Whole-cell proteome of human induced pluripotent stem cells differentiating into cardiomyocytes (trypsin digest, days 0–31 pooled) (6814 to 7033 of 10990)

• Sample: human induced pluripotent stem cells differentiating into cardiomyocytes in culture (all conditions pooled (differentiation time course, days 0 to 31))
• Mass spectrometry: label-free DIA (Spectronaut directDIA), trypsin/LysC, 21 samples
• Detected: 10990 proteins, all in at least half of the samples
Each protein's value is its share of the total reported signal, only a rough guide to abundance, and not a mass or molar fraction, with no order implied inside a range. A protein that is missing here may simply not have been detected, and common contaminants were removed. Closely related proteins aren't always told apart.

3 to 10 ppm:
• Putative protein-lysine deacylase ABHD14B (ABHD14B) [Q96IU4]
• A disintegrin and metalloproteinase with thrombospondin motifs 9 (ADAMTS9) [Q9P2N4]
• Adenosine deaminase RNA specific B1 (ADARB1) [A0A994J7T5]
• Alpha-protein kinase 3 (ALPK3) [Q96L96]
• Archaemetzincin-2 (AMZ2) [Q86W34]
• Anaphase-promoting complex subunit 15 (ANAPC15) [P60006]
• Apoptotic protease-activating factor 1 (APAF1) [O14727]
• C->U-editing enzyme APOBEC-2 (APOBEC2) [Q9Y235]
• Brefeldin A-inhibited guanine nucleotide-exchange protein 3 (ARFGEF3) [Q5TH69]
• Rho GTPase-activating protein 10 (ARHGAP10) [A1A4S6]
• Rho GTPase-activating protein 26 (ARHGAP26) [Q9UNA1]
• Autophagy-related protein 2 homolog A (ATG2A) [Q2TAZ0]
• Phospholipid-transporting ATPase IG (ATP11C) [Q8NB49]
• Calcium-transporting ATPase (ATP2B3) [A0A994J5M1]
• Transcription regulator protein BACH1 (BACH1) [O14867]
• Ubiquitin carboxyl-terminal hydrolase BAP1 (BAP1) [Q92560]
• Bromodomain adjacent to zinc finger domain protein 2B (BAZ2B) [Q9UIF8]
• B-cell CLL/lymphoma 7 protein family member B (BCL7B) [Q9BQE9]
• B-cell CLL/lymphoma 9-like protein (BCL9L) [Q86UU0]
• BCL-6 corepressor-like protein 1 (BCORL1) [Q5H9F3]
• Protein bicaudal D homolog 2 (BICD2) [Q8TD16]
• Biogenesis of lysosome-related organelles complex 1 subunit 5 (BLOC1S5) [Q8TDH9]
• ADP-ribosyl cyclase/cyclic ADP-ribose hydrolase 2 (BST1) [Q10588]
• Bombesin receptor-activated protein C6orf89 (C6orf89) [Q6UWU4]
• Caveolin-1 (CAV1) [Q03135]
• Coiled-coil domain-containing protein 28B (CCDC28B) [Q9BUN5]
• CD82 antigen (CD82) [P27701]
• CDC42 small effector protein 1 (CDC42SE1) [Q9NRR8]
• Cell division control protein 6 homolog (CDC6) [Q99741]
• Cadherin-13 (CDH13) [P55290]
• CDK5 regulatory subunit-associated protein 2 (CDK5RAP2) [Q96SN8]
• Cyclin-dependent kinase 8 (CDK8) [P49336]
• Centromere protein O (CENPO) [Q9BU64]
• Centromere protein S (CENPS) [Q8N2Z9]
• Centrosomal protein of 68 kDa (CEP68) [Q76N32]
• Centrosomal protein of 76 kDa (CEP76) [Q8TAP6]
• Ceramide synthase 5 (CERS5) [Q8N5B7]
• Cilia- and flagella-associated protein 298 (CFAP298) [P57076]
• Carbohydrate sulfotransferase 12 (CHST12) [Q9NRB3]
• Inhibitor of nuclear factor kappa-B kinase subunit alpha (CHUK) [O15111]
• CBY1-interacting BAR domain-containing protein 1 (CIBAR1) [A1XBS5]
• Claudin domain-containing protein 1 (CLDND1) [A0A0R4J2F2]
• E3 ubiquitin-protein ligase COP1 (COP1) [Q8NHY2]
• Death domain-containing protein CRADD (CRADD) [P78560]
• Protein crumbs homolog 3 (CRB3) [Q9BUF7]
• Cytoplasmic tRNA 2-thiolation protein 1 (CTU1) [Q7Z7A3]
• Uncharacterized protein CXorf38 (CXorf38) [Q8TB03]
• Ubiquitin carboxyl-terminal hydrolase CYLD (CYLD) [Q9NQC7]
• DENN domain-containing protein 11 (DENND11) [A4D1U4]
• DENN domain-containing protein 4B (DENND4B) [O75064]
• DEP domain-containing mTOR-interacting protein (DEPTOR) [Q8TB45]
• Protein diaphanous homolog 3 (DIAPH3) [Q9NSV4]
• Dickkopf-related protein 1 (DKK1) [O94907]
• DNL-type zinc finger protein (DNLZ) [Q5SXM8]
• Probable E3 ubiquitin-protein ligase DTX3 (DTX3) [Q8N9I9]
• RNA/RNP complex-1-interacting phosphatase (DUSP11) [O75319]
• Cytoplasmic dynein 2 intermediate chain 2 (DYNC2I2) [Q96EX3]
• Endothelin-1 receptor (EDNRA) [P25101]
• Endonuclease/exonuclease/phosphatase family domain-containing protein 1 (EEPD1) [Q7L9B9]
• EGF-containing fibulin-like extracellular matrix protein 2 (EFEMP2) [O95967]
• EH domain-containing protein 2 (EHD2) [Q9NZN4]
• Eukaryotic translation initiation factor 1b (EIF1B) [O60739]
• Elongator complex protein 6 (ELP6) [Q0PNE2]
• ENST00000651364_7 [ENST00000651364_7_7:99486943-99500093:-]
• Enhancer of polycomb homolog 1 (EPC1) [Q9H2F5]
• Enhancer of polycomb homolog 2 (EPC2) [Q52LR7]
• Endogenous retrovirus group K member 24 Gag polyprotein (ERVK-24) [P63145]
• N-acetyltransferase ESCO1 (ESCO1) [Q5FWF5]
• Electron transfer flavoprotein regulatory factor 1 (ETFRF1) [Q6IPR1]
• Constitutive coactivator of PPAR-gamma-like protein 2 (FAM120C) [Q9NX05]
• Protein FAM83F (FAM83F) [Q8NEG4]
• IgG receptor FcRn large subunit p51 (FCGRT) [P55899]
• Fibroblast growth factor 8 (FGF8) [P55075]
• Polyphosphoinositide phosphatase (FIG4) [Q92562]
• Peptidyl-prolyl cis-trans isomerase FKBP1B (FKBP1B) [P68106]
• Fibromodulin (FMOD) [Q06828]
• FERM domain-containing protein 5 (FRMD5) [Q7Z6J6]
• FUN14 domain-containing protein 1 (FUNDC1) [Q8IVP5]
• Gem-associated protein 7 (GEMIN7) [Q9H840]
• GPN-loop GTPase 2 (GPN2) [Q9H9Y4]
• Melatonin-related receptor (GPR50) [Q13585]
• E3 ubiquitin-protein ligase HACE1 (HACE1) [Q8IYU2]
• Probable E3 ubiquitin-protein ligase HERC1 (HERC1) [Q15751]
• Biotin--protein ligase (HLCS) [P50747]
• Serine protease HTRA3 (HTRA3) [P83110]
• Intraflagellar transport protein 22 homolog (IFT22) [Q9H7X7]
• Intraflagellar transport protein 56 (IFT56) [A0AVF1]
• Inositol hexakisphosphate kinase 1 (IP6K1) [Q92551]
• IQ motif and Sec7 domain ArfGEF 1 (IQSEC1) [A0A3B3IRZ4]
• Integrin alpha-1 (ITGA1) [P56199]
• KAT8 regulatory NSL complex subunit 2 (KANSL2) [Q9H9L4]
• Katanin p80 WD40 repeat-containing subunit B1 (KATNB1) [Q9BVA0]
• Kelch repeat and BTB domain-containing protein 6 (KBTBD6) [Q86V97]
• Bifunctional peptidase and arginyl-hydroxylase JMJD5 (KDM8) [Q8N371]
• Protein KHNYN (KHNYN) [O15037]
• Kinesin-like protein KIF15 (KIF15) [Q9NS87]
• Kinesin associated protein 3 (KIFAP3) [A0AAQ5BGI3]
• Kinase non-catalytic C-lobe domain-containing protein 1 (KNDC1) [Q76NI1]
• Lysyl oxidase homolog 3 (LOXL3) [P58215]
• Phosphatidate phosphatase LPIN2 (LPIN2) [Q92539]
• Transforming growth factor beta activator LRRC32 (LRRC32) [Q14392]
• Volume-regulated anion channel subunit LRRC8C (LRRC8C) [Q8TDW0]
• Protein MANBAL (MANBAL) [Q9NQG1]
• Serine/threonine-protein kinase greatwall (MASTL) [Q96GX5]
• Muscleblind-like protein 1 (MBNL1) [Q9NR56]
• Guanine nucleotide exchange factor DBS (MCF2L) [O15068]
• Mucolipin-1 (MCOLN1) [Q9GZU1]
• Mediator of RNA polymerase II transcription subunit 13 (MED13) [Q9UHV7]
• Mediator of RNA polymerase II transcription subunit 17 (MED17) [A0A1W2PS27]
• Mediator of RNA polymerase II transcription subunit 31 (MED31) [Q9Y3C7]
• Tyrosine-protein kinase Mer (MERTK) [Q12866]
• Uroporphyrinogen-III synthase (Mgu) [P10746]
• Ubiquitin carboxyl-terminal hydrolase MINDY-3 (MINDY3) [Q9H8M7]
• MIT domain-containing protein 1 (MITD1) [Q8WV92]
• MOB kinase activator 2 (MOB2) [Q70IA6]
• DBH-like monooxygenase protein 1 (MOXD1) [Q6UVY6]
• M-phase-specific PLK1-interacting protein (MPLKIP) [Q8TAP9]
• MPN domain-containing protein (MPND) [W4VSR2]
• Mitochondrial inner membrane protein Mpv17 (MPV17) [P39210]
• MSTRG.2586.5_1 [MSTRG.2586.5_1_1:174219157-174989998:+]
• MSTRG.7760.3_12 [MSTRG.7760.3_12_12:66349021-67069107:-]
• Myotubularin (MTM1) [Q13496]
• Myosin-13 (MYH13) [Q9UKX3]
• Protein myomixer (MYMX) [A0A1B0GTQ4]
• NGFI-A-binding protein 1 (NAB1) [Q13506]
• Neurobeachin-like protein 1 (NBEAL1) [Q6ZS30]
• Neurobeachin-like protein 2 (NBEAL2) [Q6ZNJ1]
• Condensin-2 complex subunit H2 (NCAPH2) [Q6IBW4]
• Homeobox protein Nkx-2.5 (NKX2-5) [P52952]
• Protein NPAT (NPAT) [Q14207]
• 7-methylguanosine phosphate-specific 5'-nucleotidase (NT5C3B) [Q969T7]
• Outer dense fiber protein 2 (ODF2) [A0A8J8YVX4]
• Paralemmin 3 (PALM3) [K7EKN5]
• Protocadherin gamma-C3 (PCDHGC3) [Q9UN70]
• Platelet-derived growth factor subunit A (PDGFA) [P04085]
• Platelet-derived growth factor receptor alpha (PDGFRA) [P16234]
• Plasmanylethanolamine desaturase 1 (PEDS1) [A5PLL7]
• GPI inositol-deacylase (PGAP1) [Q75T13]
• Polyhomeotic-like protein 3 (PHC3) [Q8NDX5]
• PI-PLC X domain-containing protein 1 (PLCXD1) [Q9NUJ7]
• Pleckstrin homology domain containing A6 (PLEKHA6) [Q5VTI5]
• Plexin-A2 (PLXNA2) [O75051]
• DNA polymerase epsilon subunit 4 (POLE4) [Q9NR33]
• DNA-directed RNA polymerase III subunit RPC7 (POLR3G) [O15318]
• E3 ubiquitin-protein ligase PPP1R11 (PPP1R11) [O60927]
• Protein kinase C beta type (PRKCB) [P05771]
• Prostamide/prostaglandin F synthase (PRXL2B) [A0A0A0MT35]
• Receptor-type tyrosine-protein phosphatase eta (PTPRJ) [Q12913]
• Securin (PTTG1) [O95997]
• tRNA pseudouridine synthase-like 1 (PUSL1) [Q8N0Z8]
• Glutamine rich 1 (QRICH1) [A0A994J457]
• R3H domain and coiled-coil containing 1 (R3HCC1) [A0A7P0N5L0]
• Ras-related protein Rab-24 (RAB24) [Q969Q5]
• Ras-related protein Rab-7L1 (RAB29) [O14966]
• Rab9 effector protein with kelch motifs (RABEPK) [Q7Z6M1]
• Ras association domain-containing protein 8 (RASSF8) [Q8NHQ8]
• RanBP-type and C3HC4-type zinc finger-containing protein 1 (RBCK1) [Q9BYM8]
• RNA exonuclease 1 homolog (REXO1) [Q8N1G1]
• Ral guanine nucleotide dissociation stimulator-like 2 (RGL2) [O15211]
• RAB6A-GEF complex partner protein 2 (RGP1) [Q92546]
• Rhomboid-related protein 4 (RHBDD1) [Q8TEB9]
• Inactive rhomboid protein 1 (RHBDF1) [Q96CC6]
• Chaperone Ric-8B (RIC8B) [Q9NVN3]
• Receptor-interacting serine/threonine-protein kinase 1 (RIPK1) [Q13546]
• Receptor-interacting serine/threonine-protein kinase 2 (RIPK2) [O43353]
• Regulator of MON1-CCZ1 complex (RMC1) [Q96DM3]
• E3 ubiquitin-protein ligase RNF123 (RNF123) [Q5XPI4]
• RPA-interacting protein (RPAIN) [Q86UA6]
• Ribosomal protein S6 kinase delta-1 (RPS6KC1) [Q96S38]
• Protein sidekick-1 (SDK1) [Q7Z5N4]
• SH3 domain-containing protein 19 (SH3D19) [A0A0U1RQE4]
• Solute carrier family 2, facilitated glucose transporter member 8 (SLC2A8) [Q9NY64]
• Mothers against decapentaplegic homolog 5 (SMAD5) [Q99717]
• Essential MCU regulator, mitochondrial (SMDT1) [Q9H4I9]
• E3 ubiquitin-protein ligase SMURF1 (SMURF1) [Q9HCE7]
• Synaptosomal-associated protein 47 (SNAP47) [Q5SQN1]
• U11/U12 small nuclear ribonucleoprotein 48 kDa protein (SNRNP48) [Q6IEG0]
• Testican-3 (SPOCK3) [Q9BQ16]
• SPRY domain-containing protein 3 (SPRYD3) [Q8NCJ5]
• Putative protein FAM10A4 (ST13P4) [Q8IZP2]
• STEAP1 protein (STEAP1) [Q9UHE8]
• Serine/threonine-protein kinase 10 (STK10) [O94804]
• Serine/threonine-protein kinase 35 (STK35) [Q8TDR2]
• Striatin-interacting protein 2 (STRIP2) [Q9ULQ0]
• Syntaxin-2 (STX2) [P32856]
• TATA box-binding protein-associated factor RNA polymerase I subunit B (TAF1B) [Q53T94]
• Transport and Golgi organization protein 6 homolog (TANGO6) [Q9C0B7]
• Threonine aspartase 1 (TASP1) [Q9H6P5]
• T-box transcription factor TBX20 (TBX20) [Q9UMR3]
• Transcription factor AP-4 (TFAP4) [Q01664]
• Transforming growth factor-beta-induced protein ig-h3 (TGFBI) [Q15582]
• Peroxynitrite isomerase THAP4 (THAP4) [Q8WY91]
• Transmembrane and coiled-coil domain-containing protein 3 (TMCO3) [Q6UWJ1]
• Transmembrane and coiled-coil domain-containing protein 6 (TMCO6) [Q96DC7]
• Mitochondrial import receptor subunit TOM40B (TOMM40L) [Q969M1]
• E3 ubiquitin-protein ligase Topors (TOPORS) [Q9NS56]
• TSC complex subunit 1 (TSC1) [A0A2R8Y5N2]
• Tetratricopeptide repeat protein 9A (TTC9) [Q92623]
• Ubiquitin-conjugating enzyme E2 J2 (UBE2J2) [Q8N2K1]
• Uridine phosphorylase 1 (UPP1) [Q16831]
• Ubiquitin carboxyl-terminal hydrolase 22 (USP22) [Q9UPT9]
• Vang-like protein 1 (VANGL1) [Q8TAA9]
• Transcription cofactor vestigial-like protein 4 (VGLL4) [Q14135]
• von Willebrand factor A domain-containing protein 1 (VWA1) [Q6PCB0]
• WD repeat-containing protein 19 (WDR19) [Q8NEZ3]
• WD repeat-containing protein 25 (WDR25) [Q64LD2]
• Zinc finger and BTB domain-containing protein 1 (ZBTB1) [Q9Y2K1]
• Zinc finger and BTB domain-containing protein 43 (ZBTB43) [O43298]
• Zinc finger CCHC domain-containing protein 7 (ZCCHC7) [Q8N3Z6]
• Palmitoyltransferase ZDHHC20 (ZDHHC20) [Q5W0Z9]
• Palmitoyltransferase ZDHHC7 (ZDHHC7) [Q9NXF8]
• Zinc finger MYM-type protein 1 (ZMYM1) [Q5SVZ6]
• Zinc finger protein 148 (ZNF148) [Q9UQR1]
• Zinc finger protein 236 (ZNF236) [Q9UL36]
• Zinc finger protein 3 (ZNF3) [P17036]
• Zinc finger protein 330 (ZNF330) [Q9Y3S2]
• Zinc finger protein 460 (ZNF460) [Q14592]
• Zinc finger protein 569 (ZNF569) [Q5MCW4]
• Zinc finger protein 589 (ZNF589) [Q86UQ0]
• Outer kinetochore KNL1 complex subunit ZWINT (ZWINT) [O95229]